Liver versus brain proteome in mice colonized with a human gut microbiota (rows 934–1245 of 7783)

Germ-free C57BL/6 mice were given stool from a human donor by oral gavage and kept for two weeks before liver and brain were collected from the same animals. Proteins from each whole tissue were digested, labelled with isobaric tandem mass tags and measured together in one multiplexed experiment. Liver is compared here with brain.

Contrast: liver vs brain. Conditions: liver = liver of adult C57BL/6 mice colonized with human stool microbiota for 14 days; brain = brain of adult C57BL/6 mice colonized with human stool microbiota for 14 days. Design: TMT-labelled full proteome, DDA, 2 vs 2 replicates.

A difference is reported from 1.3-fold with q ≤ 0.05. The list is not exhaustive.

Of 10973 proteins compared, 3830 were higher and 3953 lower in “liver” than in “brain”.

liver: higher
gene_name,description,fold_change,consistent_replicates,q
Ggcx,Vitamin K-dependent gamma-carboxylase,4.6x,2/2,0.0007
Sycn,Syncollin,4.6x,2/2,0.008
Suox,"Sulfite oxidase, mitochondrial",4.6x,2/2,0.0006
Aqp1,Aquaporin-1,4.6x,2/2,0.0006
C6,Complement component C6,4.6x,2/2,0.0006
Serpina3k,Serine protease inhibitor A3K,4.6x,2/2,0.0008
Ces1a,Carboxylic ester hydrolase,4.6x,2/2,0.0006
Dtx3l,E3 ubiquitin-protein ligase DTX3L,4.6x,2/2,0.0006
Cpq,Carboxypeptidase Q,4.6x,2/2,0.0006
Grb7,Growth factor receptor-bound protein 7,4.6x,2/2,0.0006
Ssr2,Translocon-associated protein subunit beta,4.6x,2/2,0.0006
Mocs1,Molybdenum cofactor biosynthesis protein 1,4.6x,2/2,0.0006
Cyp39a1,24-hydroxycholesterol 7-alpha-hydroxylase,4.6x,2/2,0.0007
Gpr39,G-protein coupled receptor 39,4.6x,2/2,0.0006
Txndc5,Thioredoxin domain-containing protein 5,4.6x,2/2,0.0006
Plg,Plasminogen,4.6x,2/2,0.0006
Gm4952,Glycine N-acyltransferase-like protein,4.6x,2/2,0.0006
Alad,Delta-aminolevulinic acid dehydratase,4.6x,2/2,0.0006
Abcc2,ATP-binding cassette sub-family C member 2,4.6x,2/2,0.0007
Ehhadh,Peroxisomal bifunctional enzyme,4.6x,2/2,0.0006
Rigi,Antiviral innate immune response receptor RIG-I,4.5x,2/2,0.0006
Prox1,Prospero homeobox protein 1,4.5x,2/2,0.0006
Dsp,Desmoplakin,4.5x,2/2,0.0006
Prdx1,Peroxiredoxin-1,4.5x,2/2,0.0006
Gstm4,Glutathione S-transferase Mu 4,4.5x,2/2,0.001
Ctsz,Cathepsin Z,4.5x,2/2,0.0006
Acaa1a,"3-ketoacyl-CoA thiolase A, peroxisomal",4.5x,2/2,0.0006
Apoa2,Apolipoprotein A-II,4.5x,2/2,0.0008
Hhex,Hematopoietically-expressed homeobox protein Hhex,4.5x,2/2,0.0006
Serpina1d,Alpha-1-antitrypsin 1-4,4.5x,2/2,0.002
Cyp17a1,"Steroid 17-alpha-hydroxylase/17,20 lyase",4.5x,2/2,0.0007
Sqle,Squalene monooxygenase,4.5x,2/2,0.0006
Tob1,Protein Tob1,4.5x,2/2,0.0006
Gimap4,GTPase IMAP family member 4,4.5x,2/2,0.0006
Sec16b,Protein transport protein Sec16B,4.5x,2/2,0.0006
Casp6,Caspase-6,4.5x,2/2,0.001
Loxl4,Lysyl oxidase homolog 4,4.5x,2/2,0.001
Tgm2,Protein-glutamine gamma-glutamyltransferase 2,4.5x,2/2,0.0006
Lman1,Protein ERGIC-53,4.4x,2/2,0.0006
Stt3a,Dolichyl-diphosphooligosaccharide--protein glycosyltransferase subunit STT3A,4.4x,2/2,0.0006
Erap1,Endoplasmic reticulum aminopeptidase 1,4.4x,2/2,0.0006
Acss2,"Acetyl-coenzyme A synthetase, cytoplasmic",4.4x,2/2,0.0006
Gsta1,Glutathione S-transferase A1,4.4x,2/2,0.001
Crls1,Cardiolipin synthase (CMP-forming),4.4x,2/2,0.0006
Rarres2,Retinoic acid receptor responder protein 2,4.4x,2/2,0.0006
Abcc3,ATP-binding cassette sub-family C member 3,4.4x,2/2,0.0006
Mgmt,Methylated-DNA--protein-cysteine methyltransferase,4.4x,2/2,0.0007
Abcb4,Phosphatidylcholine translocator ABCB4,4.4x,2/2,0.0006
Lipc,Hepatic triacylglycerol lipase,4.4x,2/2,0.0006
Cfhr4,Complement factor H-related 4,4.4x,2/2,0.0006
Nadsyn1,Glutamine-dependent NAD(+) synthetase,4.4x,2/2,0.0006
Rnaseh1,Ribonuclease H1,4.4x,2/2,0.0006
Kng2,HMW kininogen-II,4.3x,2/2,0.0006
Aco1,Cytoplasmic aconitate hydratase,4.3x,2/2,0.0006
Lrg1,Leucine-rich HEV glycoprotein,4.3x,2/2,0.004
Igtp,Immunity-related GTPase family M protein 3,4.3x,2/2,0.0006
Siae,Sialate O-acetylesterase,4.3x,2/2,0.0006
Isoc2b,Isochorismatase domain-containing protein 2B,4.3x,2/2,0.0006
Ces1c,Carboxylesterase 1C,4.3x,2/2,0.0008
Hadha,"Trifunctional enzyme subunit alpha, mitochondrial",4.3x,2/2,0.0006
Ighv1-31,Immunoglobulin heavy variable 1-31,4.3x,2/2,0.0006
Cpb2,Carboxypeptidase B2,4.3x,2/2,0.0006
Etfdh,"Electron transfer flavoprotein-ubiquinone oxidoreductase, mitochondrial",4.3x,2/2,0.0006
Scpep1,Retinoid-inducible serine carboxypeptidase,4.3x,2/2,0.0006
Pla2g12b,Group XIIB secretory phospholipase A2-like protein,4.3x,2/2,0.002
Slc16a10,Monocarboxylate transporter 10,4.3x,2/2,0.0006
Slc39a14,Metal cation symporter ZIP14,4.3x,2/2,0.0006
Cpt2,"Carnitine O-palmitoyltransferase 2, mitochondrial",4.3x,2/2,0.0006
Gltpd2,Glycolipid transfer protein domain-containing protein 2,4.3x,2/2,0.0006
Prg4,Proteoglycan 4,4.3x,2/2,0.0006
Sult5a1,Sulfotransferase,4.3x,2/2,0.0006
Cyp4a10,Cytochrome P450 4A10,4.3x,2/2,0.0006
Rilp,Rab-interacting lysosomal protein,4.3x,2/2,0.0006
Ttr,Transthyretin,4.3x,2/2,0.0006
Cgn,Cingulin,4.3x,2/2,0.0006
Acadvl,"Very long-chain specific acyl-CoA dehydrogenase, mitochondrial",4.3x,2/2,0.0006
Dhrs4,Dehydrogenase/reductase SDR family member 4,4.3x,2/2,0.0006
Tmem30b,Cell cycle control protein 50B,4.3x,2/2,0.0006
Naglu,Alpha-N-acetylglucosaminidase,4.3x,2/2,0.0006
F9,Coagulation factor IX,4.2x,2/2,0.0006
Ugp2,UTP--glucose-1-phosphate uridylyltransferase,4.2x,2/2,0.0006
Tmem19,Transmembrane protein 19,4.2x,2/2,0.0006
Fgg,Fibrinogen gamma chain,4.2x,2/2,0.0006
Hsd17b10,3-hydroxyacyl-CoA dehydrogenase type-2,4.2x,2/2,0.0006
Pdia6,Protein disulfide-isomerase A6,4.2x,2/2,0.0006
Acp5,Tartrate-resistant acid phosphatase type 5,4.2x,2/2,0.0006
Tstd1,Thiosulfate sulfurtransferase (rhodanese)-like domain-containing 1,4.2x,2/2,0.0006
Ybx1,Y-box-binding protein 1,4.2x,2/2,0.0006
Rbm47,RNA-binding protein 47,4.2x,2/2,0.0006
Echdc2,"Enoyl-CoA hydratase domain-containing protein 2, mitochondrial",4.2x,2/2,0.0006
Lypla1,Acyl-protein thioesterase 1,4.2x,2/2,0.0006
Serpina1e,Alpha-1-antitrypsin 1-5,4.2x,2/2,0.002
Rbks,Ribokinase,4.2x,2/2,0.0006
Por,NADPH--cytochrome P450 reductase,4.2x,2/2,0.0006
C1s1,Complement C1s-1 subcomponent,4.2x,2/2,0.0006
Saa4,Serum amyloid A-4 protein,4.2x,2/2,0.002
Q5EBG8,Uncharacterized protein C1orf50 homolog,4.2x,2/2,0.0006
Mug1,Murinoglobulin-1,4.2x,2/2,0.0006
Eci1,"Enoyl-CoA delta isomerase 1, mitochondrial",4.2x,2/2,0.0006
Aldh16a1,Aldehyde dehydrogenase family 16 member A1,4.2x,2/2,0.0006
Tead4,Transcriptional enhancer factor TEF-3,4.2x,2/2,0.0006
Psme1,Proteasome activator complex subunit 1,4.2x,2/2,0.0006
C8g,Complement component C8 gamma chain,4.2x,2/2,0.0006
Rhod,Rho-related GTP-binding protein RhoD,4.2x,2/2,0.0006
Ppib,Peptidyl-prolyl cis-trans isomerase B,4.2x,2/2,0.0006
Abcg5,ATP-binding cassette sub-family G member 5,4.2x,2/2,0.0006
Sec11a,Signal peptidase complex catalytic subunit SEC11A,4.2x,2/2,0.0006
Pik3ap1,Phosphoinositide 3-kinase adapter protein 1,4.1x,2/2,0.0006
C3,Complement C3,4.1x,2/2,0.0006
Ech1,"Delta(3,5)-Delta(2,4)-dienoyl-CoA isomerase, mitochondrial",4.1x,2/2,0.0006
Cyb5r3,NADH-cytochrome b5 reductase 3,4.1x,2/2,0.0006
Tmed5,Transmembrane emp24 domain-containing protein 5,4.1x,2/2,0.0006
Stard5,StAR-related lipid transfer protein 5,4.1x,2/2,0.002
Mcrip2,MAPK regulated corepressor interacting protein 2,4.1x,2/2,0.0006
Gbe1,"1,4-alpha-glucan-branching enzyme",4.1x,2/2,0.0006
Exosc5,Exosome complex component RRP46,4.1x,2/2,0.0009
Grhpr,Glyoxylate reductase/hydroxypyruvate reductase,4.1x,2/2,0.0006
Dhfr,Dihydrofolate reductase,4.1x,2/2,0.0006
Slc25a13,"Electrogenic aspartate/glutamate antiporter SLC25A13, mitochondrial",4.1x,2/2,0.0006
Slc43a1,Large neutral amino acids transporter small subunit 3,4.1x,2/2,0.0007
Cped1,Cadherin-like and PC-esterase domain-containing 1,4.1x,2/2,0.0006
Crp,C-reactive protein,4.1x,2/2,0.0006
Kyat1,Kynurenine--oxoglutarate transaminase 1,4.1x,2/2,0.0006
Rmdn1,Regulator of microtubule dynamics protein 1,4.1x,2/2,0.0006
B4galt1,"Beta-1,4-galactosyltransferase 1",4.1x,2/2,0.0006
Ighm,Immunoglobulin heavy constant mu,4.1x,2/2,0.0006
Slc26a1,Sulfate anion transporter 1,4.1x,2/2,0.0006
Sult1d1,Sulfotransferase 1 family member D1,4.1x,2/2,0.0006
Gcat,"2-amino-3-ketobutyrate coenzyme A ligase, mitochondrial",4.1x,2/2,0.0006
Adi1,Acireductone dioxygenase,4.1x,2/2,0.0006
Setx,Probable helicase senataxin,4.1x,2/2,0.0006
Msr1,Macrophage scavenger receptor types I and II,4.1x,2/2,0.0006
Pdia4,Protein disulfide-isomerase A4,4.1x,2/2,0.0006
Lap3,Cytosol aminopeptidase,4.1x,2/2,0.0006
Pxmp4,Peroxisomal membrane protein 4,4.1x,2/2,0.0006
Iah1,Isoamyl acetate-hydrolyzing esterase 1 homolog,4x,2/2,0.0006
Selenbp1,Methanethiol oxidase,4x,2/2,0.002
Echs1,"Enoyl-CoA hydratase, mitochondrial",4x,2/2,0.0006
Gpt2,Alanine aminotransferase 2,4x,2/2,0.0006
Mob3c,MOB kinase activator 3C,4x,2/2,0.0006
Fam25a,Protein FAM25A,4x,2/2,0.0006
Cldn14,Claudin-14,4x,2/2,0.0006
Lrrc59,Leucine-rich repeat-containing protein 59,4x,2/2,0.0006
Aldh1b1,"Aldehyde dehydrogenase X, mitochondrial",4x,2/2,0.0006
Sigmar1,Sigma non-opioid intracellular receptor 1,4x,2/2,0.0006
Pgrmc1,Membrane-associated progesterone receptor component 1,4x,2/2,0.0006
Hspb8,Heat shock protein beta-8,4x,2/2,0.0006
Serpina1b,Alpha-1-antitrypsin 1-2,4x,2/2,0.002
Aspdh,Aspartate dehydrogenase domain-containing protein,4x,2/2,0.0006
Gamt,Guanidinoacetate N-methyltransferase,4x,2/2,0.0006
Dnajc1,DnaJ homolog subfamily C member 1,4x,2/2,0.0006
Prlr,Prolactin receptor,4x,2/2,0.0006
Cideb,Lipid transferase CIDEB,4x,2/2,0.0006
Kcnh5,Voltage-gated delayed rectifier potassium channel KCNH5,4x,2/2,0.0006
Lrrfip1,Leucine-rich repeat flightless-interacting protein 1,4x,2/2,0.0006
Clec4g,C-type lectin domain family 4 member G,4x,2/2,0.0006

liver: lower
gene_name,protein,fold_change,consistent_replicates,q
Gabrg1,Gamma-aminobutyric acid receptor subunit gamma-1,5.2x,2/2,0.0009
Atp6v1d,V-type proton ATPase subunit D,5.2x,2/2,0.0006
Wdr54,WD repeat-containing protein 54,5.2x,2/2,0.0006
Hebp2,Heme-binding protein 2,5.2x,2/2,0.001
Cd276,CD276 antigen,5.2x,2/2,0.0007
Atp6v1b2,"V-type proton ATPase subunit B, brain isoform",5.2x,2/2,0.0006
Arhgap44,Rho GTPase-activating protein 44,5.2x,2/2,0.0006
Sncg,Gamma-synuclein,5.1x,2/2,0.0006
Grm3,Metabotropic glutamate receptor 3,5.1x,2/2,0.0008
Rasal1,RasGAP-activating-like protein 1,5.1x,2/2,0.0006
Ablim2,Actin-binding LIM protein 2,5.1x,2/2,0.0006
Acot7,Cytosolic acyl coenzyme A thioester hydrolase,5.1x,2/2,0.0008
Dlgap1,Disks large-associated protein 1,5.1x,2/2,0.0006
Camk1d,Calcium/calmodulin-dependent protein kinase type 1D,5.1x,2/2,0.0006
Cacna2d2,Voltage-dependent calcium channel subunit alpha-2/delta-2,5.1x,2/2,0.0006
Ctnnd2,Catenin delta-2,5.1x,2/2,0.0006
Prkca,Protein kinase C alpha type,5.1x,2/2,0.0006
Dnajc27,DnaJ homolog subfamily C member 27,5.1x,2/2,0.0006
Ptbp2,Polypyrimidine tract-binding protein 2,5.1x,2/2,0.0006
Gprasp1,G-protein coupled receptor-associated sorting protein 1,5.1x,2/2,0.0006
Agpat4,1-acyl-sn-glycerol-3-phosphate acyltransferase delta,5.1x,2/2,0.0007
Btbd8,BTB/POZ domain-containing protein 8,5.1x,2/2,0.0007
Ncs1,Neuronal calcium sensor 1,5.1x,2/2,0.002
Pygb,"Glycogen phosphorylase, brain form",5.1x,2/2,0.0006
Purg,Purine-rich element-binding protein gamma,5.1x,2/2,0.0006
Scamp5,Secretory carrier-associated membrane protein 5,5.1x,2/2,0.0006
Dnm3,Dynamin-3,5x,2/2,0.0006
Ttyh3,Protein tweety homolog 3,5x,2/2,0.0006
Tmem65,Transmembrane protein 65,5x,2/2,0.0006
Syngr1,Synaptogyrin-1,5x,2/2,0.0006
Plcb1,"1-phosphatidylinositol 4,5-bisphosphate phosphodiesterase beta-1",5x,2/2,0.0006
Grm7,Metabotropic glutamate receptor 7,5x,2/2,0.0006
Slc13a4,"Solute carrier family 13 (sodium/sulfate symporters), member 4",5x,2/2,0.002
Slc25a31,ADP/ATP translocase 4,5x,2/2,0.0006
Nrn1,Neuritin,5x,2/2,0.0006
Ak5,Adenylate kinase isoenzyme 5,5x,2/2,0.0006
Dgke,Diacylglycerol kinase epsilon,5x,2/2,0.0006
Lgi1,Leucine-rich glioma-inactivated protein 1,5x,2/2,0.0006
Phgdh,D-3-phosphoglycerate dehydrogenase,5x,2/2,0.003
Extl1,Exostosin-like 1,5x,2/2,0.0007
Rcan2,Calcipressin-2,5x,2/2,0.002
Grm2,Metabotropic glutamate receptor 2,5x,2/2,0.0006
Ankrd34a,Ankyrin repeat domain 34A,5x,2/2,0.0006
Slc7a14,Solute carrier family 7 member 14,5x,2/2,0.0006
Pde2a,"cGMP-dependent 3',5'-cyclic phosphodiesterase",4.9x,2/2,0.0006
Hap1,Huntingtin-associated protein 1,4.9x,2/2,0.001
Nsg2,Neuronal vesicle trafficking-associated protein 2,4.9x,2/2,0.0009
Fabp7,"Fatty acid-binding protein, brain",4.9x,2/2,0.0006
Septin3,Neuronal-specific septin-3,4.9x,2/2,0.0006
Lgi2,Leucine-rich repeat LGI family member 2,4.9x,2/2,0.0006
Cep128,Centrosomal protein of 128 kDa,4.9x,2/2,0.0006
Hpcal1,Hippocalcin-like protein 1,4.9x,2/2,0.0006
Ptpn5,Tyrosine-protein phosphatase non-receptor type 5,4.9x,2/2,0.0007
Mff,Mitochondrial fission factor,4.9x,2/2,0.0006
Dgkb,Diacylglycerol kinase beta,4.9x,2/2,0.0006
Cyfip2,Cytoplasmic FMR1-interacting protein 2,4.9x,2/2,0.0006
Gnal,Guanine nucleotide-binding protein G(olf) subunit alpha,4.9x,2/2,0.0006
Carmil2,"Capping protein, Arp2/3 and myosin-I linker protein 2",4.9x,2/2,0.0006
Kcnk4,Potassium channel subfamily K member 4,4.9x,2/2,0.01
Slc1a6,Excitatory amino acid transporter 4,4.9x,2/2,0.0006
Lrrc73,Gm88 protein,4.9x,2/2,0.0007
Zc2hc1a,Zinc finger C2HC domain-containing protein 1A,4.9x,2/2,0.0006
Srcin1,SRC kinase signaling inhibitor 1,4.9x,2/2,0.0007
Trim46,Tripartite motif-containing protein 46,4.9x,2/2,0.0007
Trim9,E3 ubiquitin-protein ligase TRIM9,4.9x,2/2,0.0007
Sfxn3,Sideroflexin-3,4.9x,2/2,0.0006
Ca10,Carbonic anhydrase-related protein 10,4.9x,2/2,0.0006
Ap3m2,AP-3 complex subunit mu-2,4.9x,2/2,0.0007
Hcn1,Potassium/sodium hyperpolarization-activated cyclic nucleotide-gated channel 1,4.9x,2/2,0.0007
Camk4,Calcium/calmodulin-dependent protein kinase type IV,4.9x,2/2,0.0006
Nudt17,m7GpppN-mRNA hydrolase NUDT17,4.9x,2/2,0.002
Rhob,Rho-related GTP-binding protein RhoB,4.8x,2/2,0.0006
Cuedc2,CUE domain-containing protein 2,4.8x,2/2,0.0008
Ogdhl,oxoglutarate dehydrogenase (succinyl-transferring),4.8x,2/2,0.0009
Slc8a2,Sodium/calcium exchanger 2,4.8x,2/2,0.0006
Stmn3,Stathmin-3,4.8x,2/2,0.0006
Rtn4rl2,Reticulon-4 receptor-like 2,4.8x,2/2,0.0006
Ywhag,14-3-3 protein gamma,4.8x,2/2,0.0006
Adam22,Disintegrin and metalloproteinase domain-containing protein 22,4.8x,2/2,0.0008
Grin1,"Glutamate receptor ionotropic, NMDA 1",4.8x,2/2,0.0007
Exog,"Nuclease EXOG, mitochondrial",4.8x,2/2,0.0006
Ywhaz,14-3-3 protein zeta/delta,4.8x,2/2,0.0006
Pick1,PRKCA-binding protein,4.8x,2/2,0.0007
Kif5c,Kinesin heavy chain isoform 5C,4.8x,2/2,0.0007
Neb,Nebulin,4.8x,2/2,0.001
Slc25a27,Mitochondrial uncoupling protein 4,4.8x,2/2,0.0007
Crtc1,CREB-regulated transcription coactivator 1,4.8x,2/2,0.0006
Rgs14,Regulator of G-protein signaling 14,4.8x,2/2,0.0006
Stmn1,Stathmin,4.8x,2/2,0.0007
Wdr47,WD repeat-containing protein 47,4.8x,2/2,0.0006
Lrrc24,Leucine-rich repeat-containing protein 24,4.8x,2/2,0.0007
Svop,Synaptic vesicle 2-related protein,4.8x,2/2,0.0006
Dlg4,Disks large homolog 4,4.8x,2/2,0.0006
Clgn,Calmegin,4.8x,2/2,0.0006
Haghl,Hydroxyacylglutathione hydrolase-like protein,4.7x,2/2,0.0006
Pitpnm1,Membrane-associated phosphatidylinositol transfer protein 1,4.7x,2/2,0.0006
Faim2,Protein lifeguard 2,4.7x,2/2,0.002
Tuba4a,Tubulin alpha-4A chain,4.7x,2/2,0.0006
Chchd6,MICOS complex subunit Mic25,4.7x,2/2,0.0007
Glra1,Glycine receptor subunit alpha-1,4.7x,2/2,0.0006
Adam11,Disintegrin and metalloproteinase domain-containing protein 11,4.7x,2/2,0.0007
Arl6,ADP-ribosylation factor-like protein 6,4.7x,2/2,0.0006
Gabra2,Gamma-aminobutyric acid receptor subunit alpha-2,4.7x,2/2,0.0006
Tpbg,Trophoblast glycoprotein,4.7x,2/2,0.0006
Prkab2,5'-AMP-activated protein kinase subunit beta-2,4.7x,2/2,0.0008
Camkk1,Calcium/calmodulin-dependent protein kinase kinase 1,4.7x,2/2,0.0007
Slco1c1,Solute carrier organic anion transporter family member 1C1,4.7x,2/2,0.0008
Ppp1r16b,Protein phosphatase 1 regulatory inhibitor subunit 16B,4.7x,2/2,0.0009
Gnaz,Guanine nucleotide-binding protein G(z) subunit alpha,4.7x,2/2,0.0007
Syngap1,Ras/Rap GTPase-activating protein SynGAP,4.7x,2/2,0.0006
Icam5,Intercellular adhesion molecule 5,4.7x,2/2,0.0006
Cntnap1,Contactin-associated protein 1,4.7x,2/2,0.0006
Cacna2d3,Voltage-dependent calcium channel subunit alpha-2/delta-3,4.7x,2/2,0.0006
Dmxl2,DmX-like protein 2,4.7x,2/2,0.0006
Ppp1r9b,Neurabin-2,4.7x,2/2,0.0007
S100a5,Protein S100-A5,4.7x,2/2,0.001
Tom1l2,TOM1-like protein 2,4.6x,2/2,0.0006
Pip4k2a,Phosphatidylinositol 5-phosphate 4-kinase type-2 alpha,4.6x,2/2,0.0007
Psat1,Phosphoserine aminotransferase,4.6x,2/2,0.001
Jam3,Junctional adhesion molecule C,4.6x,2/2,0.0006
Ss18l1,Calcium-responsive transactivator,4.6x,2/2,0.0006
Chga,Chromogranin-A,4.6x,2/2,0.001
Garnl3,GTPase-activating Rap/Ran-GAP domain-like protein 3,4.6x,2/2,0.0007
Acsl6,Long-chain-fatty-acid--CoA ligase 6,4.6x,2/2,0.0006
Atp2b1,Plasma membrane calcium-transporting ATPase 1,4.6x,2/2,0.002
Ttn,Titin,4.6x,2/2,0.0006
Slc4a4,Electrogenic sodium bicarbonate cotransporter 1,4.6x,2/2,0.0006
Csdc2,Cold shock domain-containing protein C2,4.6x,2/2,0.0006
Rbfox2,RNA binding protein fox-1 homolog 2,4.6x,2/2,0.0006
Rgs7,Regulator of G-protein signaling 7,4.6x,2/2,0.0006
Atp6v1a,V-type proton ATPase catalytic subunit A,4.6x,2/2,0.0006
Mapre3,Microtubule-associated protein RP/EB family member 3,4.6x,2/2,0.0006
Cyth2,Cytohesin-2,4.6x,2/2,0.0009
Tubg2,Tubulin gamma-2 chain,4.6x,2/2,0.0006
Map1lc3a,Microtubule-associated protein 1 light chain 3 alpha,4.6x,2/2,0.0008
Slc7a5,Large neutral amino acids transporter small subunit 1,4.6x,2/2,0.001
Elapor2,Endosome/lysosome-associated apoptosis and autophagy regulator family member 2,4.6x,2/2,0.0006
Rtl8b,CAAX box 1 homolog A (Human),4.6x,2/2,0.0006
Rundc3a,RUN domain-containing protein 3A,4.6x,2/2,0.0009
Adgrl1,Adhesion G protein-coupled receptor L1,4.6x,2/2,0.0008
Slc25a18,Mitochondrial glutamate carrier 2,4.6x,2/2,0.0006
Synj1,Synaptojanin-1,4.6x,2/2,0.0006
Pam,Peptidyl-glycine alpha-amidating monooxygenase,4.6x,2/2,0.0008
Hspa4l,Heat shock 70 kDa protein 4L,4.6x,2/2,0.0007
Ptp4a3,Protein tyrosine phosphatase type IVA 3,4.6x,2/2,0.0008
Tmeff2,Tomoregulin-2,4.6x,2/2,0.0009
Rims4,Regulating synaptic membrane exocytosis protein 4,4.6x,2/2,0.001
Synpo,Synaptopodin,4.6x,2/2,0.0006
Slc4a10,Sodium-driven chloride bicarbonate exchanger,4.6x,2/2,0.0007
Dbndd1,Dysbindin domain-containing protein 1,4.5x,2/2,0.001
Brd3os,"Bromodomain-containing 3, opposite strand",4.5x,2/2,0.0006
Tpm3,Tropomyosin alpha-3 chain,4.5x,2/2,0.0006
Itgb8,Integrin beta-8,4.5x,2/2,0.0008
Rap1gap2,Rap1 GTPase-activating protein 2,4.5x,2/2,0.0006
Rcan3,Calcipressin-3,4.5x,2/2,0.0006
Cpe,Carboxypeptidase E,4.5x,2/2,0.0006